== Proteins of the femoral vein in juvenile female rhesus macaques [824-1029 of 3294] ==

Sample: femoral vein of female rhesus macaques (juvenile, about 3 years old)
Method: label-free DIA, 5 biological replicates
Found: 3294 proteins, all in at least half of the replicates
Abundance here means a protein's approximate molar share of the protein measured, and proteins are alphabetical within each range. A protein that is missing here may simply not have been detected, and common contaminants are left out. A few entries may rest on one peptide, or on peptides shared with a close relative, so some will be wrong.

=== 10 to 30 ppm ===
Gene or accession,Protein
A0A1D5Q0P6,
A0A1D5Q138,
A0A1D5Q490,
A0A1D5Q4D0,
A0A1D5Q5N1,
A0A1D5Q656,
A0A1D5Q686,
A0A1D5Q782,
A0A1D5Q9P4,
A0A1D5QB27,
A0A1D5QBE1,
A0A1D5QBF8,
A0A1D5QDQ9,
A0A1D5QGP4,
A0A1D5QIK6,
A0A1D5QKT2,
A0A1D5QL29,
A0A1D5QMG1,
A0A1D5QNC7,
A0A1D5QPP4,
A0A1D5QST3,
A0A1D5QW22,
A0A1D5QWN5,Ig-like domain-containing protein
A0A1D5QZ96,
A0A1D5R005,
A0A1D5R1V4,
A0A1D5R9A4,
A0A1D5RBE4,
A0A1D5RC94,
A0A1D5RDF7,
A0A1D5REJ0,
A0A1D5RFU5,
A0A1D5RJI4,
A0A1D5RJN2,
A0A1D5RKT6,
ABHD14B,Putative protein-lysine deacylase ABHD14B
ADD1,Alpha-adducin
AHRR,Programmed cell death protein 6
AK3,Adenylate kinase 3
ALDH9A1,4-trimethylaminobutyraldehyde dehydrogenase
ARPC1A,Actin-related protein 2/3 complex subunit
ATIC,Bifunctional purine biosynthesis protein ATIC
ATP2B4,Calcium-transporting ATPase
ATP5I,"ATP synthase F(0) complex subunit e, mitochondrial"
ATP5PF,"ATP synthase peripheral stalk subunit F6, mitochondrial"
C1H1orf198,Chromosome 1 C1orf198 homolog
C1QC,Complement C1q C chain
C2,Complement C2
CACNA2D1,Voltage-dependent calcium channel subunit alpha-2/delta-1
CAMK2G,calcium/calmodulin-dependent protein kinase
CAMP,Cathelicidin antimicrobial peptide
CAPG,Macrophage-capping protein
CAV2,Caveolin
CCT2,T-complex protein 1 subunit beta
CCT5,T-complex protein 1 subunit epsilon
CNN3,Calponin
COBLL1,Cordon-bleu WH2 repeat protein like 1
COG2,Conserved oligomeric Golgi complex subunit 2
COL5A1,Collagen type V alpha 1 chain
CSKMT,"Citrate synthase-lysine N-methyltransferase CSKMT, mitochondrial"
CSRP2,Cysteine and glycine-rich protein 2
CYB5A,Cytochrome b5
DBNL,Drebrin-like protein
DDAH1,Dimethylarginine dimethylaminohydrolase 1
DDB1,DNA damage-binding protein 1
DHX9,ATP-dependent RNA helicase A
DLAT,Dihydrolipoamide acetyltransferase component of pyruvate dehydrogenase complex
DNM1L,Dynamin-1-like protein
DNM2,Dynamin-2
DTNA,Dystrobrevin
EGK_00223,Mannan-binding lectin serine protease 2
EGK_02109,Nidogen-1
EGK_02217,Laminin subunit alpha-5
EGK_02846,Ig-like domain-containing protein
EGK_03765,Integrin alpha-7
EGK_05213,Latent-transforming growth factor beta-binding protein 1
EGK_06926,Apolipoprotein A-IV
EGK_08879,Platelet endothelial cell adhesion molecule
EGK_09570,Rho-associated protein kinase 1
EGK_10517,"Cytochrome c oxidase subunit 7A1, mitochondrial"
EGK_11536,ADP-ribosylation factor
EGK_12054,Coatomer subunit beta'
EGK_14701,RNA helicase
EGK_18077,Peptidase S1 domain-containing protein
EGK_19765,small monomeric GTPase
EGK_21395,Ig-like domain-containing protein
EGK_21479,Ig-like domain-containing protein
EIF4H,Eukaryotic translation initiation factor 4H
ENDOD1,Endonuclease domain containing 1
ERC2,ELKS/RAB6-interacting/CAST family member 2
ESYT2,Extended synaptotagmin-2
F5,Coagulation factor V
F6PUT7,
F6R8C7,
F6SSZ5,
F6TSQ5,
F6WYP5,
F6YSK1,Ig-like domain-containing protein
F7A9S3,
F7F1P8,
F7FKY6,
F7FNK7,40S ribosomal protein S25
F7G580,
F7GF27,
F7GKI2,
F7H2K5,
F7HLH9,
FABP3,Fatty acid binding protein 3
FAHD2A,Fumarylacetoacetate hydrolase domain containing 2A
FH,"Fumarate hydratase, mitochondrial"
FHL2,Four and a half LIM domains 2
FHL5,Four and a half LIM domains protein 5
FKBP2,peptidylprolyl isomerase
FXR1,RNA-binding protein FXR1
FYN,Tyrosine-protein kinase
G7N6T5,
GOT1,Aspartate aminotransferase
GRB2,Growth factor receptor-bound protein 2
GSS,Glutathione synthetase
GSTM2,Glutathione S-transferase
GSTM3,Glutathione S-transferase
H1FX,Histone H1x
H9H2S9,Ig-like domain-containing protein
H9H523,Ig-like domain-containing protein
HAGH,"Hydroxyacylglutathione hydrolase, mitochondrial"
HBG,Hemoglobin subunit gamma
HDHD2,Haloacid dehalogenase-like hydrolase domain-containing protein 2
HINT1,Histidine triad nucleotide-binding protein 1
HNRNPDL,Heterogeneous nuclear ribonucleoprotein D-like
HNRNPH3,Heterogeneous nuclear ribonucleoprotein H3 isoform a
HSPA2,Heat shock-related 70 kDa protein 2
I2CTI4,
IMPA1,Inositol-1-monophosphatase
ISYNA1,Inositol-3-phosphate synthase 1
KRT19,"Keratin, type I cytoskeletal 19"
LAMTOR3,Ragulator complex protein LAMTOR3
LAP3,Cytosol aminopeptidase
LGALS3BP,Galectin-3-binding protein
LOC114669765,Sulfotransferase
LOC114677048,trypsin
LOC696134,Uncharacterized protein
LOC706087,40S ribosomal protein S12
LOC708660,Ubiquinol-cytochrome c reductase hinge protein
LRP1,Prolow-density lipoprotein receptor-related protein 1
LYPLA1,Acyl-protein thioesterase 1
MGP,Matrix Gla protein
MYL6B,Myosin light chain 6B
MYOF,Myoferlin
NACA,Nascent polypeptide associated complex subunit alpha
NDRG1,N-myc downstream regulated 1
NDST1,N-deacetylase and N-sulfotransferase 1
NDUFV1,"NADH dehydrogenase [ubiquinone] flavoprotein 1, mitochondrial"
NIT2,Omega-amidase NIT2
NONO,Non-POU domain-containing octamer-binding protein
NPM1,Nucleophosmin
OXCT1,Succinyl-CoA:3-ketoacid-coenzyme A transferase
P82317,Neutrophil defensin 2
PEX10,Peroxisome biogenesis factor 10
PGD,"6-phosphogluconate dehydrogenase, decarboxylating"
PLPP3,Phospholipid phosphatase 3
PMP2,Myelin P2 protein
PPP1R7,Protein phosphatase 1 regulatory subunit 7
PRKAR1A,cAMP-dependent protein kinase type I-alpha regulatory subunit
PSIP1,PC4 and SFRS1-interacting protein
PSMA1,Proteasome subunit alpha type
PSMA3,Proteasome subunit alpha type
PSMA5,Proteasome subunit alpha type
PSMB4,Proteasome subunit beta
PSMB7,Proteasome subunit beta
PSMD5,26S proteasome non-ATPase regulatory subunit 5
PYCR3,Elongation factor 1-delta
QDPR,Dihydropteridine reductase
RAB1A,"RAB1A, member RAS onco family"
RAB5C,small monomeric GTPase
RAB6B,Ras-related protein Rab-6B
RALA,small monomeric GTPase
RBP1,Retinol binding protein 1
RHOC,Rho-related GTP-binding protein RhoC
RPL27,60S ribosomal protein L27
RPL38,Large ribosomal subunit protein eL38
RPL8,Large ribosomal subunit protein uL2
RPS13,Small ribosomal subunit protein uS15
SERPINB6,Serpin B6
SFXN3,Sidoreflexin
SGCD,Sarcoglycan delta
SLC44A2,Choline transporter-like protein
SND1,Staphylococcal nuclease domain-containing protein
SNTB1,Beta-1-syntrophin
SNTB2,Beta-2-syntrophin
STX7,Syntaxin-7
SUCLG2,"Succinate--CoA ligase [GDP-forming] subunit beta, mitochondrial"
TMED10,Transmembrane emp24 domain-containing protein 10
TMOD1,Tropomodulin-1
TMOD3,Tropomodulin-3
TMPO,Thymopoietin
TPD52L2,TPD52 like 2
U2SURP,U2 snRNP-associated SURP motif-containing protein
UBE2D2,E2 ubiquitin-conjugating enzyme
UBE2K,Ubiquitin-conjugating enzyme E2 K
USMG5,Up-regulated during skeletal muscle growth protein 5
VAT1,Synaptic vesicle membrane protein VAT-1 homolog
VPS26A,"VPS26, retromer complex component A"
VPS35,Vacuolar protein sorting-associated protein 35
XRCC6,X-ray repair cross-complementing protein 6
YWHAG,14-3-3 protein gamma
ZC2HC1C,Zinc finger C2HC-type containing 1C